**Oryza sativa Os01g0276800, Glucosidase 2 subunit beta [Q5NBP9]**

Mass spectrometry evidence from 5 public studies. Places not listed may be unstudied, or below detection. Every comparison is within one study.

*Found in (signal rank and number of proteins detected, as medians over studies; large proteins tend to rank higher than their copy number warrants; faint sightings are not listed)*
cultured cells	no. 640 of 1900 (1 study)
seed	no. 1400 of 6000 (1 study)
leaf	no. 2300 of 7500 (3 studies, 1300 to 2600)
shoot (Oryza sativa with Rhizoctonia solani)	no. 1800 of 4300 (1 study)
shoot	no. 1800 of 4300 (1 study)

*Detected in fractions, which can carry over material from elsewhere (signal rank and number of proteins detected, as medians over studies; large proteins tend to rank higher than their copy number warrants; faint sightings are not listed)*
shoot, extracellular vesicles (Oryza sativa with Rhizoctonia solani)	no. 990 of 3300 (1 study)
shoot, extracellular vesicles	no. 1100 of 3900 (1 study)